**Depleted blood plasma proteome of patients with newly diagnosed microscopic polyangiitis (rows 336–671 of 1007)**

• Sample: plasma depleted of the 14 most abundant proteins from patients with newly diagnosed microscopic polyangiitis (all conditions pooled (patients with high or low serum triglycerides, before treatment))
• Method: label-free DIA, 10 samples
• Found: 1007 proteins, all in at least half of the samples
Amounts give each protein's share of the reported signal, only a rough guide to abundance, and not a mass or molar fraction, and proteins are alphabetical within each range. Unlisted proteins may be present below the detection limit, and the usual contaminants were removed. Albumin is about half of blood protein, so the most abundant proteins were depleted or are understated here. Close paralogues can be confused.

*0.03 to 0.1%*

| Gene | Name |
| --- | --- |
| ACTBL2 | Beta-actin-like protein 2 |
| ADAMDEC1 | ADAM DEC1 |
| ADAMTS13 | A disintegrin and metalloproteinase with thrombospondin motifs 13 |
| ADAMTSL4 | ADAMTS-like protein 4 |
| AMBP | Protein AMBP |
| ARHGDIA | Rho GDP-dissociation inhibitor 1 |
| ARPC5 | Actin-related protein 2/3 complex subunit 5 |
| ART3 | Ecto-ADP-ribosyltransferase 3 |
| ATF6B | Cyclic AMP-dependent transcription factor ATF-6 beta |
| B4GAT1 | Beta-1,4-glucuronyltransferase 1 |
| C1QC | Complement C1q subcomponent subunit C |
| CALR | Calreticulin |
| CAPNS1 | Calpain small subunit 1 |
| CCN2 | CCN family member 2 |
| CD248 | Endosialin |
| CFHR4 | Complement factor H-related protein 4 |
| CHI3L1 | Chitinase-3-like protein 1 |
| COL1A1 | Collagen alpha-1(I) chain |
| COL4A2 | Collagen alpha-2(IV) chain |
| COL6A3 | Collagen alpha-3(VI) chain |
| CPA4 | Carboxypeptidase A4 |
| CPQ | Carboxypeptidase Q |
| DBI | Acyl-CoA-binding protein |
| EEF2 | Elongation factor 2 |
| EXT2 | Exostosin-2 |
| FAM20C | Extracellular serine/threonine protein kinase FAM20C |
| FERMT3 | Fermitin family homolog 3 |
| FLNA | Filamin-A |
| GM2A | Ganglioside GM2 activator |
| H4C1 | Histone H4 |
| HBD | Hemoglobin subunit delta |
| HSPA5 | Endoplasmic reticulum chaperone BiP |
| HSPA8 | Heat shock cognate 71 kDa protein |
| IGKC | Immunoglobulin kappa constant |
| IGLV3-27 | Immunoglobulin lambda variable 3-27 |
| ITLN1 | Intelectin-1 |
| JAML | Junctional adhesion molecule-like |
| LILRA3 | Leukocyte immunoglobulin-like receptor subfamily A member 3 |
| LPA | Apolipoprotein(a) |
| LY6D | Lymphocyte antigen 6D |
| MDH1 | Malate dehydrogenase, cytoplasmic |
| MENT | Protein MENT |
| MMP2 | 72 kDa type IV collagenase |
| MSN | Moesin |
| MYL12B | Myosin regulatory light chain 12B |
| NCAM2 | Neural cell adhesion molecule 2 |
| NID1 | Nidogen-1 |
| NME1 | Nucleoside diphosphate kinase A |
| NPC2 | NPC intracellular cholesterol transporter 2 |
| OGN | Mimecan |
| OIT3 | Oncoprotein-induced transcript 3 protein |
| PAICS | Bifunctional phosphoribosylaminoimidazole carboxylase/phosphoribosylaminoimidazole succinocarboxamide synthetase |
| PDLIM1 | PDZ and LIM domain protein 1 |
| PGD | 6-phosphogluconate dehydrogenase, decarboxylating |
| PGK1 | Phosphoglycerate kinase 1 |
| PODXL | Podocalyxin |
| PRCP | Lysosomal Pro-X carboxypeptidase |
| PRDX1 | Peroxiredoxin-1 |
| PROC | Vitamin K-dependent protein C |
| PSAP | Prosaposin |
| PSMB5 | Proteasome subunit beta type-5 |
| PTPRG | Receptor-type tyrosine-protein phosphatase gamma |
| PVR | Poliovirus receptor |
| RAD23B | UV excision repair protein RAD23 homolog B |
| RAN | GTP-binding nuclear protein Ran |
| REG1A | Lithostathine-1-alpha |
| RNH1 | Ribonuclease inhibitor |
| RSU1 | Ras suppressor protein 1 |
| SLC3A2 | Amino acid transporter heavy chain SLC3A2 |
| SNED1 | Sushi, nidogen and EGF-like domain-containing protein 1 |
| SPARCL1 | SPARC-like protein 1 |
| TFRC | Transferrin receptor protein 1 |
| TGOLN2 | Trans-Golgi network integral membrane protein 2 |
| TLN1 | Talin-1 |
| TPM3 | Tropomyosin alpha-3 chain |
| TUBB4B | Tubulin beta-4B chain |
| TXNDC5 | Thioredoxin domain-containing protein 5 |
| YWHAE | 14-3-3 protein epsilon |

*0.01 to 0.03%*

| Gene name | Name |
| --- | --- |
| ABHD14B | Putative protein-lysine deacylase ABHD14B |
| ABI3BP | Target of Nesh-SH3 |
| ACAN | Aggrecan core protein |
| ACE | Angiotensin-converting enzyme |
| ACTN1 | Alpha-actinin-1 |
| ACTR2 | Actin-related protein 2 |
| ACTR3 | Actin-related protein 3 |
| ADA2 | Adenosine deaminase 2 |
| ADAMTSL2 | ADAMTS-like protein 2 |
| ADGRG6 | Adhesion G-protein coupled receptor G6 |
| ADH5 | Alcohol dehydrogenase class-3 |
| AHCY | Adenosylhomocysteinase |
| AHNAK | Neuroblast differentiation-associated protein AHNAK |
| AKR1B1 | Aldo-keto reductase family 1 member B1 |
| ANG | Angiogenin |
| ANXA5 | Annexin A5 |
| APLP1 | Amyloid beta precursor like protein 1 |
| APOC4 | Apolipoprotein C-IV |
| ARG1 | Arginase-1 |
| ARHGDIB | Rho GDP-dissociation inhibitor 2 |
| ARPC1B | Actin-related protein 2/3 complex subunit 1B |
| ARPC2 | Actin-related protein 2/3 complex subunit 2 |
| ATP6V1B2 | V-type proton ATPase subunit B, brain isoform |
| AXDND1 | Axonemal dynein light chain domain-containing protein 1 |
| B3GNT2 | N-acetyllactosaminide beta-1,3-N-acetylglucosaminyltransferase 2 |
| BCAM | Basal cell adhesion molecule |
| BLMH | Bleomycin hydrolase |
| BLVRB | Flavin reductase (NADPH) |
| BPNT2 | Golgi-resident adenosine 3',5'-bisphosphate 3'-phosphatase |
| C1QB | Complement C1q subcomponent subunit B |
| CA3 | Carbonic anhydrase 3 |
| CACNA2D1 | Voltage-dependent calcium channel subunit alpha-2/delta-1 |
| CAP1 | Adenylyl cyclase-associated protein 1 |
| CAPN1 | Calpain-1 catalytic subunit |
| CAPZA1 | F-actin-capping protein subunit alpha-1 |
| CBLN4 | Cerebellin-4 |
| CCL15 | C-C motif chemokine 15 |
| CCT3 | T-complex protein 1 subunit gamma |
| CCT4 | T-complex protein 1 subunit delta |
| CCT8 | T-complex protein 1 subunit theta |
| CD36 | Platelet glycoprotein 4 |
| CD55 | Complement decay-accelerating factor |
| CDH1 | Cadherin-1 |
| CETP | Cholesteryl ester transfer protein |
| CHIT1 | Chitotriosidase-1 |
| CHL1 | Neural cell adhesion molecule L1-like protein |
| CKM | Creatine kinase M-type |
| CLIC4 | Chloride intracellular channel protein 4 |
| CLSTN1 | Calsyntenin-1 |
| CLTC | Clathrin heavy chain 1 |
| CMPK1 | UMP-CMP kinase |
| CNTN3 | Contactin-3 |
| CNTN4 | Contactin-4 |
| COL6A2 | Collagen alpha-2(VI) chain |
| CORO1B | Coronin-1B |
| CPA1 | Carboxypeptidase A1 |
| CRELD1 | Protein disulfide isomerase CRELD1 |
| CSE1L | Exportin-2 |
| CSF1R | Macrophage colony-stimulating factor 1 receptor |
| CTSH | Pro-cathepsin H |
| CYCS | Cytochrome c |
| DCTN2 | Dynactin subunit 2 |
| DMTN | Dematin |
| DSC2 | Desmocollin-2 |
| DSP | Desmoplakin |
| DUSP3 | Dual specificity protein phosphatase 3 |
| ECM2 | Extracellular matrix protein 2 |
| EEF1D | Elongation factor 1-delta |
| EHD1 | EH domain-containing protein 1 |
| EIF4A1 | Eukaryotic initiation factor 4A-I |
| ENG | Endoglin |
| ENPEP | Glutamyl aminopeptidase |
| ENPP2 | Autotaxin |
| EPB41 | Protein 4.1 |
| EPHA1 | Ephrin type-A receptor 1 |
| EPHB4 | Ephrin type-B receptor 4 |
| ERAP1 | Endoplasmic reticulum aminopeptidase 1 |
| ERAP2 | Endoplasmic reticulum aminopeptidase 2 |
| EXT1 | Exostosin-1 |
| F11R | Junctional adhesion molecule A |
| FAM3C | Protein FAM3C |
| FAP | Prolyl endopeptidase FAP |
| FASN | Fatty acid synthase |
| FBLN5 | Fibulin-5 |
| FBN1 | Fibrillin-1 |
| FCN2 | Ficolin-2 |
| FGL2 | Fibroleukin |
| FKBP1A | Peptidyl-prolyl cis-trans isomerase FKBP1A |
| FLT4 | Vascular endothelial growth factor receptor 3 |
| GALNT2 | Polypeptide N-acetylgalactosaminyltransferase 2 |
| GANAB | Neutral alpha-glucosidase AB |
| GCLC | Glutamate--cysteine ligase catalytic subunit |
| GDI2 | Rab GDP dissociation inhibitor beta |
| GGT3P | Putative glutathione hydrolase 3 proenzyme |
| GIP | Gastric inhibitory polypeptide |
| GLIPR2 | Golgi-associated plant pathogenesis-related protein 1 |
| GOT1 | Aspartate aminotransferase, cytoplasmic |
| GP2 | Pancreatic secretory granule membrane major glycoprotein GP2 |
| GP5 | Platelet glycoprotein V |
| GP6 | Platelet glycoprotein VI |
| GP9 | Platelet glycoprotein IX |
| GPI | Glucose-6-phosphate isomerase |
| GRN | Progranulin |
| GSS | Glutathione synthetase |
| HEG1 | Protein HEG homolog 1 |
| HEXA | Beta-hexosaminidase subunit alpha |
| HEXB | Beta-hexosaminidase subunit beta |
| HLA-C | HLA class I histocompatibility antigen, C alpha chain |
| HNRNPA1L3 | Heterogeneous nuclear ribonucleoprotein A1-like 3 |
| HPR | Haptoglobin-related protein |
| HSP90B1 | Endoplasmin |
| HSPA4 | Heat shock 70 kDa protein 4 |
| HSPG2 | Basement membrane-specific heparan sulfate proteoglycan core protein |
| HYOU1 | Hypoxia up-regulated protein 1 |
| IGF2R | Cation-independent mannose-6-phosphate receptor |
| IGFBP1 | Insulin-like growth factor-binding protein 1 |
| IGFBP7 | Insulin-like growth factor-binding protein 7 |
| IGHG2 | Immunoglobulin heavy constant gamma 2 |
| IGHG4 | Immunoglobulin heavy constant gamma 4 |
| IGKV1-17 | Immunoglobulin kappa variable 1-17 |
| IGLC7 | Immunoglobulin lambda constant 7 |
| IGLV9-49 | Immunoglobulin lambda variable 9-49 |
| IL6ST | Interleukin-6 receptor subunit beta |
| ITGA2 | Integrin alpha-2 |
| ITGA2B | Integrin alpha-IIb |
| JUP | Junction plakoglobin |
| LAMA2 | Laminin subunit alpha-2 |
| LAMB1 | Laminin subunit beta-1 |
| LASP1 | LIM and SH3 domain protein 1 |
| LCN2 | Neutrophil gelatinase-associated lipocalin |
| LGALS3 | Galectin-3 |
| LGALSL | Galectin-related protein |
| LILRB5 | Leukocyte immunoglobulin-like receptor subfamily B member 5 |
| LIMS1 | LIM and senescent cell antigen-like-containing domain protein 1 |
| LRP1 | Prolow-density lipoprotein receptor-related protein 1 |
| LSAMP | Limbic system-associated membrane protein |
| LTA4H | Leukotriene A-4 hydrolase |
| LTF | Lactotransferrin |
| MAN1A1 | Mannosyl-oligosaccharide 1,2-alpha-mannosidase IA |
| MAN1C1 | Mannosyl-oligosaccharide 1,2-alpha-mannosidase IC |
| MAN2A1 | Alpha-mannosidase 2 |
| MAN2A2 | Alpha-mannosidase 2x |
| MANSC1 | MANSC domain-containing protein 1 |
| MAPRE1 | Microtubule-associated protein RP/EB family member 1 |
| MAPRE2 | Microtubule-associated protein RP/EB family member 2 |
| MB | Myoglobin |
| MEGF8 | Multiple epidermal growth factor-like domains protein 8 |
| MERTK | Tyrosine-protein kinase Mer |
| MET | Hepatocyte growth factor receptor |
| MGAT1 | Alpha-1,3-mannosyl-glycoprotein 2-beta-N-acetylglucosaminyltransferase |
| MGAT2 | Alpha-1,6-mannosyl-glycoprotein 2-beta-N-acetylglucosaminyltransferase |
| MINPP1 | Multiple inositol polyphosphate phosphatase 1 |
| MMRN2 | Multimerin-2 |
| MPO | Myeloperoxidase |
| MYH9 | Myosin-9 |
| MYL1 | Myosin light chain 1/3, skeletal muscle isoform |
| NAGLU | Alpha-N-acetylglucosaminidase |
| NBL1 | Neuroblastoma suppressor of tumorigenicity 1 |
| NECTIN1 | Nectin-1 |
| NECTIN2 | Nectin-2 |
| NEGR1 | Neuronal growth regulator 1 |
| NEO1 | Neogenin |
| NOMO3 | BOS complex subunit NOMO3 |
| NOTCH2 | Neurogenic locus notch homolog protein 2 |
| NOTCH3 | Neurogenic locus notch homolog protein 3 |
| NRP2 | Neuropilin-2 |
| OLA1 | Obg-like ATPase 1 |
| PAPLN | Papilin |
| PARVB | Beta-parvin |
| PCBP1 | Poly(rC)-binding protein 1 |
| PCDH18 | Protocadherin-18 |
| PCSK9 | Proprotein convertase subtilisin/kexin type 9 |
| PDIA6 | Protein disulfide-isomerase A6 |
| PDLIM7 | PDZ and LIM domain protein 7 |
| PEBP1 | Phosphatidylethanolamine-binding protein 1 |
| PECAM1 | Platelet endothelial cell adhesion molecule |
| PF4 | Platelet factor 4 |
| PGLYRP2 | N-acetylmuramoyl-L-alanine amidase |
| PGM1 | Phosphoglucomutase-1 |
| PIGR | Polymeric immunoglobulin receptor |
| PLD4 | 5'-3' exonuclease PLD4 |
| PLXNA1 | Plexin-A1 |
| PNP | Purine nucleoside phosphorylase |
| POMGNT1 | Protein O-linked-mannose beta-1,2-N-acetylglucosaminyltransferase 1 |
| PPIB | Peptidyl-prolyl cis-trans isomerase B |
| PPIC | Peptidyl-prolyl cis-trans isomerase C |
| PPP3CB | Serine/threonine-protein phosphatase 2B catalytic subunit beta isoform |
| PRKCSH | Glucosidase 2 subunit beta |
| PSMA6 | Proteasome subunit alpha type-6 |
| PSMA7 | Proteasome subunit alpha type-7 |
| PSMB6 | Proteasome subunit beta type-6 |
| PSME1 | Proteasome activator complex subunit 1 |
| PTK7 | Inactive tyrosine-protein kinase 7 |
| PTPA | Serine/threonine-protein phosphatase 2A activator |
| PTPRF | Receptor-type tyrosine-protein phosphatase F |
| PTPRJ | Receptor-type tyrosine-protein phosphatase eta |
| PTPRM | Receptor-type tyrosine-protein phosphatase mu |
| PTX3 | Pentraxin-related protein PTX3 |
| PXDN | Peroxidasin homolog |
| RAB5B | Ras-related protein Rab-5B |
| RAB7A | Ras-related protein Rab-7a |
| RAC2 | Ras-related C3 botulinum toxin substrate 2 |
| RAP1B | Ras-related protein Rap-1b |
| RARRES2 | Retinoic acid receptor responder protein 2 |
| RHOC | Rho-related GTP-binding protein RhoC |
| RNASE1 | Ribonuclease pancreatic |
| RPS3 | Small ribosomal subunit protein uS3 |
| RUVBL1 | RuvB-like 1 |
| SELP | P-selectin |
| SEMA4B | Semaphorin-4B |
| SEMA7A | Semaphorin-7A |
| SEPTIN11 | Septin-11 |
| SERPINB1 | Leukocyte elastase inhibitor |
| SERPINB9 | Serpin B9 |
| SH3BGRL3 | SH3 domain-binding glutamic acid-rich-like protein 3 |
| SIRPA | Tyrosine-protein phosphatase non-receptor type substrate 1 |
| SLC38A10 | Solute carrier family 38 member 10 |
| SLC4A1 | Band 3 anion transport protein |
| SLPI | Antileukoproteinase |
| SOD3 | Extracellular superoxide dismutase [Cu-Zn] |
| SPARC | SPARC |
| SPINK5 | Serine protease inhibitor Kazal-type 5 |
| SPON1 | Spondin-1 |
| SPON2 | Spondin-2 |
| SRC | Proto-oncogene tyrosine-protein kinase Src |
| SRM | Spermidine synthase |
| SSC5D | Soluble scavenger receptor cysteine-rich domain-containing protein SSC5D |
| ST13 | Hsc70-interacting protein |
| ST3GAL6 | Type 2 lactosamine alpha-2,3-sialyltransferase |
| ST6GALNAC1 | Alpha-N-acetylgalactosaminide alpha-2,6-sialyltransferase 1 |
| SVEP1 | Sushi, von Willebrand factor type A, EGF and pentraxin domain-containing protein 1 |
| TAGLN | Transgelin |
| TALDO1 | Transaldolase |
| TBCA | Tubulin-specific chaperone A |
| TCN2 | Transcobalamin-2 |
| THBS1 | Thrombospondin-1 |
| THBS2 | Thrombospondin-2 |
| THBS4 | Thrombospondin-4 |
| TIMP2 | Metalloproteinase inhibitor 2 |
| TKT | Transketolase |
| TPI1 | Triosephosphate isomerase |
| TPM4 | Tropomyosin alpha-4 chain |
| TUBA3C | Tubulin alpha-3C chain |
| TUBB1 | Tubulin beta-1 chain |
| TWF2 | Twinfilin-2 |
| TYMP | Thymidine phosphorylase |
| UBE2L3 | Ubiquitin-conjugating enzyme E2 L3 |
| UBE2V1 | Ubiquitin-conjugating enzyme E2 variant 1 |
| VCAN | Versican core protein |
| VCP | Transitional endoplasmic reticulum ATPase |
| VNN1 | Pantetheinase |
| XPNPEP1 | Xaa-Pro aminopeptidase 1 |
| YARS1 | Tyrosine--tRNA ligase, cytoplasmic |
| YWHAG | 14-3-3 protein gamma |
| YWHAH | 14-3-3 protein eta |
| YWHAQ | 14-3-3 protein theta |
| YWHAZ | 14-3-3 protein zeta/delta |
| ZYX | Zyxin |